**B-cell receptor-associated protein 31 (BCAP31) in Homo sapiens [P51572] (entries 1 to 299 of 1196)**

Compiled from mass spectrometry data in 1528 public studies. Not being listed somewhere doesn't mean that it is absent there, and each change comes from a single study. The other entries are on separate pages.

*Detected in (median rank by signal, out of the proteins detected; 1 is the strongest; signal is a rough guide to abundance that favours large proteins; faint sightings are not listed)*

• valve interstitial cells; rank 81 of 7600 (1 study)
• pericytes (Homo sapiens with Severe acute respiratory syndrome coronavirus 2); rank 87 of 6500 (1 study)
• proximal tubular epithelial cells; rank 88 of 6400 (1 study)
• Calu-3 cells; rank 100 of 7400 (2 studies, 45 to 160)
• PEO1 cells; rank 93 of 6300 (1 study)
• prostate cancer organoids; rank 99 of 7100 (1 study)
• astrocytes (Homo sapiens with Human immunodeficiency virus 1 with Severe acute respiratory syndrome coronavirus 2); rank 93 of 5600 (1 study)
• astrocytes (Homo sapiens with Severe acute respiratory syndrome coronavirus 2); rank 94 of 5600 (1 study)
• NUGC-4 cells; rank 62 of 2300 (1 study)
• 3D bone model; rank 76 of 3300 (1 study)
• pericytes (Homo sapiens with Human immunodeficiency virus 1 with Severe acute respiratory syndrome coronavirus 2); rank 110 of 6500 (1 study)
• N/TERT-1 keratinocytes; rank 130 of 6900 (1 study)
• gastric cancer cell lines; rank 130 of 7500 (1 study)
• SNU-423 cells; rank 130 of 6600 (1 study)
• iPSC-derived cardioids; rank 110 of 4600 (1 study)
• MRC-5 cells (Homo sapiens with Simian adenovirus Y25 with Severe acute respiratory syndrome coronavirus 2); rank 130 of 5900 (1 study)
• MFM223 and MDA-MB-231 cells; rank 150 of 6900 (1 study)
• KM12C cells; rank 140 of 6800 (1 study)
• synovial membrane; rank 150 of 7000 (1 study)
• SNU-C5 cells (Homo sapiens with Escherichia coli); rank 170 of 9100 (1 study)
• HaCaT cells (Homo sapiens with Human alphaherpesvirus 1); rank 140 of 5800 (1 study)
• pericytes; rank 150 of 6500 (1 study)
• Hs 578T cells; rank 140 of 5800 (1 study)
• MCF7 and T47D cells; rank 160 of 7400 (1 study)
• metastatic pancreatic ductal adenocarcinoma tumor; rank 160 of 7000 (1 study)
• SNU-C5 cells; rank 170 of 8000 (1 study)
• KM12SM cells; rank 170 of 6700 (1 study)
• monocyte-derived macrophages; rank 120 of 3400 (11 studies, middle half 110 to 280)
• KM12L4a cells; rank 160 of 5600 (1 study)
• ABC-1 cells; rank 120 of 3300 (1 study)
• RMG-1 cells; rank 110 of 2500 (1 study)
• NCI-H1568 cells; rank 180 of 7200 (1 study)
• Flp-In T-REx 293 cells; rank 200 of 8300 (1 study)
• OKF6/TERT1 cells; rank 150 of 4100 (1 study)
• giant cell tumor of bone cells; rank 190 of 7000 (1 study)
• differentiated neural progenitor cells; rank 180 of 5900 (1 study)
• pancreatic neuroendocrine neoplasm; rank 200 of 7000 (1 study)
• Calu-3 cells (Homo sapiens with Severe acute respiratory syndrome coronavirus 2); rank 200 of 7400 (4 studies, 87 to 270)
• hepatic stellate cells; rank 190 of 6400 (1 study)
• kidney tubular epithelial cells; rank 240 of 9200 (1 study)
• retinal pigment epithelium; rank 210 of 7100 (1 study)
• head and neck squamous cell carcinoma tumor; rank 240 of 9200 (1 study)
• Mast97 cells; rank 230 of 8700 (1 study)
• 2-cell embryo; rank 190 of 6100 (1 study)
• KCNR cells; rank 230 of 8700 (1 study)
• C3A cells; rank 150 of 3400 (1 study)
• pleura; rank 190 of 5500 (1 study)
• KMS-34 cells; rank 180 of 4700 (1 study)
• HEL cells; rank 190 of 5500 (1 study)
• dermal lymphatic endothelial cells; rank 180 of 4600 (1 study)
• LNCaP AI cells; rank 220 of 6700 (1 study)
• tumor; rank 210 of 6200 (1 study)
• SEM cells; rank 240 of 8100 (1 study)
• bone marrow plasma cells; rank 190 of 4900 (2 studies, 120 to 270)
• iPSC-derived macrophages; rank 190 of 4500 (4 studies, 82 to 950)
• testis; rank 210 of 5700 (1 study)
• BLM cells; rank 240 of 7700 (1 study)
• Hep3B2.1-7 cells; rank 230 of 6600 (1 study)
• liver spheroids; rank 170 of 3700 (2 studies, 170 to 180)
• cultured cancer cells; rank 260 of 8300 (1 study)
• SW1990 cells; rank 240 of 7000 (1 study)
• placental villi; rank 160 of 3200 (1 study)
• BT-549 cells; rank 220 of 5900 (4 studies, 75 to 3000)
• Huh7 cells (Homo sapiens with SARS coronavirus); rank 240 of 6500 (1 study)
• SCC61 cells; rank 170 of 3300 (1 study)
• placenta barrier model; rank 250 of 7000 (1 study)
• urothelial tumor cells; rank 180 of 3700 (1 study)
• iPSC-derived astrocytes (Homo sapiens with JC polyomavirus); rank 270 of 7600 (1 study)
• thoracic aorta; rank 260 of 6800 (1 study)
• aortic endothelial cells; rank 240 of 6100 (2 studies, 100 to 380)
• OV231 cells; rank 270 of 7200 (1 study)
• NCI-H929 cells; rank 290 of 8500 (1 study)
• MAST109 cells; rank 300 of 8700 (1 study)
• HFE145 cells; rank 160 of 2400 (1 study)
• placental villi (Homo sapiens with Zika virus); rank 180 of 3200 (1 study)
• WI-38 cells; rank 160 of 2500 (1 study)
• blood outgrowth endothelial cells; rank 300 of 8300 (1 study)
• SF188 cells; rank 170 of 2800 (1 study)
• olfactory mucosa; rank 190 of 3300 (1 study)
• 451Lu cells; rank 210 of 4000 (1 study)
• SK-MEL-28 cells; rank 280 of 7000 (2 studies)
• OECM-1 cells; rank 270 of 6700 (1 study)
• MKN45 cells; rank 170 of 2400 (1 study)
• HLE-B3 cells; rank 230 of 4600 (1 study)
• germinal vesicle oocytes; rank 260 of 6000 (1 study)
• BxPC-3 cells; rank 200 of 3300 (3 studies, 200 to 390)
• CuFi-5 cells; rank 210 of 3700 (1 study)
• LS1034 cells; rank 300 of 7900 (1 study)
• epidermal keratinocytes; rank 190 of 2900 (3 studies, 190 to 1000)
• limbal epithelial stem cells; rank 220 of 4100 (1 study)
• liver endothelial cells; rank 320 of 8400 (1 study)
• 293T cells (Homo sapiens with Severe acute respiratory syndrome coronavirus 2); rank 300 of 7600 (1 study)
• SaOS-2 cells; rank 290 of 7000 (1 study)
• osteoblasts; rank 290 of 7100 (1 study)
• anterior lens capsule; rank 260 of 5500 (1 study)
• urothelial cells; rank 310 of 7500 (1 study)
• A431 cells; rank 280 of 6200 (4 studies, 150 to 930)
• double-positive cells; rank 270 of 5800 (1 study)
• blood platelets; rank 180 of 2600 (4 studies, 58 to 540)
• WM239A cells; rank 300 of 7200 (1 study)
• gingival epithelial cells; rank 120 of 1100 (1 study)
• nasal epithelium ALI culture; rank 240 of 4300 (1 study)
• OE19 cells; rank 210 of 3200 (1 study)
• adipocytes; rank 220 of 3700 (2 studies, 160 to 290)
• ovarian clear cell carcinoma cells; rank 290 of 6100 (1 study)
• pancreatic duct-like organoids; rank 270 of 5200 (2 studies, 260 to 270)
• cardiac endothelial cells; rank 340 of 8400 (1 study)
• nasal epithelium ALI culture (Homo sapiens with Severe acute respiratory syndrome coronavirus 2); rank 250 of 4300 (1 study)
• midbrain organoids; rank 300 of 6300 (1 study)
• fibroblasts (Homo sapiens with Murine respirovirus); rank 320 of 7300 (1 study)
• neurons; rank 290 of 5800 (1 study)
• bronchial epithelial cells; rank 230 of 3700 (3 studies, 230 to 610)
• skin-derived mast cells; rank 240 of 4100 (1 study)
• SK-MEL-147 cells; rank 340 of 8000 (1 study)
• SK-MEL-239 cells; rank 270 of 4700 (1 study)
• urothelial cells (Homo sapiens with BK polyomavirus); rank 340 of 7500 (1 study)
• lung endothelial cells; rank 360 of 8500 (1 study)
• colon goblet cells; rank 320 of 6800 (1 study)
• A549 cells (Homo sapiens with Influenza A virus); rank 330 of 7100 (4 studies, 180 to 690)
• monocyte-derived mature dendritic cells (Homo sapiens with Human alphaherpesvirus 1); rank 250 of 3900 (1 study)
• SW480 cells; rank 320 of 6500 (9 studies, middle half 200 to 540)
• OMM2.5 cells; rank 230 of 3400 (1 study)
• HCCLM3 cells; rank 300 of 5800 (1 study)
• pancreatic β-like cell spheroids; rank 190 of 2400 (1 study)
• intestinal organoid monolayers (Homo sapiens with microbial community); rank 320 of 6300 (1 study)
• iPSC-derived retinal pigment epithelium; rank 350 of 7600 (1 study)
• LX-2 cells; rank 350 of 7300 (2 studies, 270 to 420)
• monocyte-derived mature dendritic cells (Homo sapiens with Human alphaherpesvirus 2); rank 250 of 3900 (1 study)
• kidney endothelial cells; rank 380 of 8500 (1 study)
• iPSC-derived neural cells; rank 380 of 8300 (1 study)
• hESC-derived organoids; rank 350 of 7200 (1 study)
• HPAF-II cells; rank 220 of 2700 (3 studies, 210 to 430)
• HFF-1 cells (Homo sapiens with Human betaherpesvirus 5); rank 300 of 5100 (1 study)
• intermediate monocytes; rank 270 of 4100 (1 study)
• EBC-1 cells; rank 300 of 5000 (2 studies, 250 to 350)
• granulosa cells; rank 270 of 4000 (4 studies, 210 to 490)
• HFFF-TERT fibroblasts (Homo sapiens with Human betaherpesvirus 5); rank 360 of 7000 (2 studies, 200 to 520)
• liver sinusoidal endothelial cells; rank 360 of 6800 (1 study)
• H460 cells; rank 300 of 4800 (2 studies, 250 to 340)
• monocyte-derived mature dendritic cells; rank 270 of 3900 (1 study)
• glioblastoma stem cells; rank 230 of 2900 (2 studies, 120 to 340)
• NALM-6 cells; rank 390 of 8100 (1 study)
• NCI-H23 cells; rank 320 of 5400 (2 studies, 130 to 510)
• telencephalic organoids; rank 340 of 5900 (1 study)
• AC16 cells; rank 350 of 6500 (2 studies, 290 to 420)
• HEK293 Flp-In cells; rank 400 of 8400 (1 study)
• mature monocyte-derived dendritic cells; rank 270 of 3800 (1 study)
• fibroblasts (Homo sapiens with Human betaherpesvirus 5); rank 360 of 6900 (1 study)
• THP-1 macrophages; rank 280 of 4000 (10 studies, middle half 200 to 440)
• sonicate fluid; rank 230 of 2700 (1 study)
• transplanted colon organoids; rank 310 of 4700 (1 study)
• Merkel cell carcinoma xenograft tumor (Homo sapiens with Mus musculus); rank 470 of 11000 (1 study)
• iPSC-derived microglia; rank 310 of 4800 (4 studies, 230 to 620)
• brain endothelial cells; rank 420 of 8500 (1 study)
• ME-1 cells; rank 350 of 5800 (1 study)
• OMM2.3 cells; rank 270 of 3300 (1 study)
• GP2d cells; rank 370 of 6200 (1 study)
• A549 cells (Homo sapiens with Simian adenovirus Y25 with Severe acute respiratory syndrome coronavirus 2); rank 380 of 6400 (1 study)
• SK-HEP-1 cells; rank 280 of 3600 (1 study)
• HT-29 cells; rank 400 of 7100 (6 studies, 130 to 940)
• osteosarcoma cells; rank 400 of 7100 (1 study)
• T-REx-293 cells; rank 400 of 7100 (2 studies, 380 to 420)
• GSC456 glioblastoma stem cells; rank 400 of 7000 (1 study)
• HEK293A cells; rank 320 of 4400 (1 study)
• myoblasts (Homo sapiens with Zika virus); rank 280 of 3300 (1 study)
• H1944 cells; rank 250 of 2700 (1 study)
• intracellular in epithelial cells (Pseudomonas aeruginosa with Homo sapiens); rank 310 of 4200 (1 study)
• Ishikawa cells; rank 350 of 5400 (2 studies, 140 to 570)
• SIG-M5 cells; rank 370 of 5800 (1 study)
• urothelial tumoroids; rank 300 of 3800 (1 study)
• RERF-LC-KJ cells; rank 280 of 3300 (1 study)
• iPSC-derived astrocytes; rank 400 of 6800 (4 studies, 270 to 1200)
• mesangial cells; rank 410 of 6800 (1 study)
• ovarian tumor; rank 430 of 7300 (3 studies, 410 to 500)
• MDA-MB-468 cells; rank 380 of 5600 (5 studies, 110 to 780)
• RCC4 cells; rank 400 of 6300 (1 study)
• mature monocyte-derived dendritic cells (Homo sapiens with human herpesvirus 1); rank 310 of 3800 (1 study)
• leukemic stem/progenitor cells; rank 450 of 7800 (1 study)
• Huh7 cells (Homo sapiens with Severe acute respiratory syndrome coronavirus 2); rank 390 of 5900 (2 studies, 160 to 620)
• QH cells; rank 300 of 3500 (1 study)
• KBM-7 cells; rank 440 of 7500 (1 study)
• endothelial colony forming cells; rank 470 of 8300 (1 study)
• SET-2 cells; rank 390 of 5900 (1 study)
• Huh7 cells (Homo sapiens with MERS coronavirus); rank 430 of 6900 (1 study)
• PSN1 cells; rank 490 of 8900 (1 study)
• bone marrow stromal stem cells; rank 320 of 3700 (1 study)
• K029A cells; rank 420 of 6600 (1 study)
• liver metastasis; rank 440 of 7000 (1 study)
• THP-1 macrophages (Homo sapiens with Vaccinia virus); rank 440 of 7200 (1 study)
• HSMM-C3 cells; rank 340 of 4100 (1 study)
• SH-SY5Y cells; rank 440 of 7100 (15 studies, middle half 340 to 590)
• ovarian carcinoma; rank 350 of 4400 (1 study)
• monocyte-derived dendritic cells; rank 240 of 2100 (1 study)
• peripheral blood AML blasts; rank 400 of 5500 (1 study)
• 293T cells; rank 390 of 5400 (2 studies, 280 to 500)
• prostate cancer cells; rank 360 of 4500 (4 studies, 140 to 1000)
• OVCAR-3 cells; rank 460 of 7300 (3 studies, 120 to 1100)
• pancreatic cancer cell lines; rank 320 of 3500 (1 study)
• hTERT-BJ-5ta fibroblasts; rank 260 of 2300 (1 study)
• RH36 cells; rank 350 of 4300 (1 study)
• meibomian gland carcinoma cells; rank 330 of 3800 (1 study)
• Expi293F cells; rank 320 of 3400 (1 study)
• cholangiocytes; rank 470 of 7500 (1 study)
• HFFF2 cells (Homo sapiens with Human betaherpesvirus 5); rank 450 of 6800 (1 study)
• mature monocyte-derived dendritic cells (Homo sapiens with human herpesvirus 2); rank 340 of 3800 (1 study)
• NBL-S cells; rank 340 of 3900 (1 study)
• VCaP cells; rank 430 of 6300 (2 studies, 340 to 530)
• A549-hACE2 cells; rank 450 of 6700 (1 study)
• pancreatic cancer cells; rank 440 of 6300 (3 studies, 250 to 670)
• oocytes; rank 240 of 1900 (1 study)
• U937 cells; rank 400 of 5400 (6 studies, 320 to 590)
• BT-20 cells; rank 430 of 6000 (2 studies, 260 to 600)
• SeAx cells; rank 330 of 3500 (1 study)
• bone marrow mesenchymal stem cells; rank 350 of 4000 (3 studies, 150 to 360)
• CD4+ CAR-T cells; rank 400 of 5100 (1 study)
• LPS141 cells; rank 450 of 6600 (1 study)
• OE33 cells; rank 380 of 4600 (2 studies, 370 to 390)
• PC-3 cells; rank 430 of 5800 (10 studies, middle half 250 to 530)
• amniotic fluid cells; rank 290 of 2700 (1 study)
• SW480 and SW620 cells; rank 340 of 3700 (1 study)
• renal proximal tubular epithelial cells; rank 490 of 7500 (1 study)
• SKOV3-IP1 cells; rank 450 of 6300 (1 study)
• HSC-6 cells; rank 330 of 3200 (1 study)
• A549 cells; rank 450 of 6200 (32 studies, middle half 250 to 620)
• Caco-2 cells; rank 400 of 4900 (6 studies, 250 to 880)
• peripheral blood leukemia cells; rank 430 of 5600 (3 studies, 420 to 490)
• neutrophils; rank 310 of 2900 (5 studies, 44 to 500)
• Huh7 xenograft tumor (Homo sapiens with Mus musculus); rank 380 of 4400 (1 study)
• LS180 cells; rank 600 of 11000 (1 study)
• podocytes; rank 300 of 2700 (2 studies, 250 to 350)
• A549-hACE2 cells (Homo sapiens with Severe acute respiratory syndrome coronavirus 2); rank 480 of 6700 (1 study)
• renal proximal tubular epithelial cells (Homo sapiens with BK polyomavirus); rank 500 of 7500 (1 study)
• colon submucosa/wall; rank 320 of 3000 (1 study)
• exocrine pancreas; rank 440 of 5800 (2 studies, 380 to 510)
• skin mast cells; rank 320 of 2900 (1 study)
• U1 cells (Homo sapiens with Human immunodeficiency virus 1); rank 470 of 6400 (1 study)
• NB1 cells; rank 540 of 8300 (2 studies, 310 to 760)
• enteroids; rank 470 of 6300 (1 study)
• tumor-associated macrophages; rank 400 of 4700 (2 studies, 330 to 480)
• coronary artery smooth muscle cells; rank 360 of 3600 (2 studies, 330 to 400)
• breast; rank 390 of 4200 (4 studies, 340 to 1000)
• OCI cells; rank 320 of 2900 (1 study)
• PNT1A cells; rank 440 of 5300 (1 study)
• low-grade serous ovarian carcinoma cell lines; rank 450 of 5500 (1 study)
• bile duct; rank 410 of 4600 (1 study)
• macrophages; rank 360 of 3600 (2 studies, 240 to 500)
• H1975 cells; rank 330 of 3000 (1 study)
• fibroblasts (Homo sapiens with human cytomegalovirus); rank 500 of 6600 (1 study)
• MCF7 cells; rank 390 of 4000 (37 studies, middle half 240 to 570)
• ARPE-19 cells; rank 500 of 6600 (2 studies, 320 to 680)
• UT-7 cells; rank 470 of 5900 (1 study)
• chronic lymphocytic leukemia cells; rank 380 of 3800 (3 studies, 270 to 1100)
• 1BR3-hTERT cells; rank 530 of 7400 (1 study)
• ERα-CALUX cells; rank 430 of 4700 (1 study)
• MV4-11 cells; rank 500 of 6300 (6 studies, 410 to 970)
• mobilized peripheral blood CD34+ cells; rank 570 of 8300 (1 study)
• Mono-Mac-6 cells; rank 490 of 6000 (1 study)
• THP-1 cells (Homo sapiens with Mycobacterium marinum); rank 350 of 3100 (1 study)
• HFFF2 cells; rank 520 of 6700 (1 study)
• A375R cells; rank 480 of 5600 (1 study)
• RPMI-8226 cells; rank 440 of 4900 (3 studies, 120 to 470)
• exocrine pancreas parenchyma; rank 320 of 2500 (1 study)
• HUVEC; rank 500 of 6000 (7 studies, 130 to 2000)
• DKFZ-BT66 cells; rank 490 of 5700 (1 study)
• muscle-tendon tissue; rank 350 of 3000 (1 study)
• pancreatic tumor; rank 460 of 5100 (4 studies, 340 to 590)
• dermal fibroblasts; rank 470 of 5300 (10 studies, middle half 360 to 640)
• endometrial organoids; rank 210 of 1100 (1 study)
• temporal cortex; rank 460 of 4800 (2 studies, 420 to 500)
• peripheral blood mononuclear cells; rank 510 of 5900 (5 studies, 370 to 860)
• KG-1a cells; rank 510 of 6000 (1 study)
• OCI-AML2 cells; rank 480 of 5200 (2 studies, 430 to 530)
• AsPC-1 cells; rank 420 of 4000 (3 studies, 400 to 630)
• bladder cancer cell lines; rank 460 of 4900 (1 study)
• maternal-fetal contact region; rank 230 of 1200 (1 study)
• SW1463 cells; rank 620 of 8600 (1 study)
• induced hepatocytes; rank 510 of 5900 (1 study)
• MDA-MB-231 cells; rank 430 of 4100 (39 studies, middle half 240 to 700)
• kidney cortex; rank 460 of 4600 (2 studies, 390 to 530)
• glioma stem cells; rank 570 of 7000 (3 studies, 350 to 630)
• MIA PaCa-2 cells; rank 490 of 5100 (13 studies, middle half 450 to 720)
• lung; rank 390 of 3200 (10 studies, middle half 330 to 510)
• prefrontal cortex; rank 480 of 5000 (2 studies, 250 to 710)
• ML-2 cells; rank 520 of 5800 (1 study)
• H1688 cells; rank 320 of 2200 (1 study)
• A549-ACE2 cells; rank 520 of 5700 (3 studies, 210 to 600)
• adipose tissue mast cells; rank 380 of 3000 (1 study)
• TEX cells; rank 570 of 6800 (1 study)
• microglia; rank 590 of 7200 (1 study)
• Huh7 cells; rank 580 of 7000 (12 studies, middle half 310 to 730)
• T-ALL cells; rank 480 of 4800 (2 studies, 390 to 570)
• NCI-H2030 cells; rank 520 of 5600 (2 studies, 340 to 700)
• LGG275 astrocytoma cells; rank 510 of 5300 (1 study)
• LN-18 cells; rank 330 of 2300 (1 study)
• bone marrow mesenchymal stromal cells; rank 490 of 4800 (2 studies, 320 to 650)
• HCC38 cells; rank 220 of 960 (1 study)
• HGEK-16 gingival keratinocytes (Homo sapiens with Aggregatibacter actinomycetemcomitans); rank 400 of 3300 (1 study)
• SCC-25 cells; rank 400 of 3300 (1 study)
• visceral adipose tissue; rank 340 of 2300 (3 studies, 140 to 670)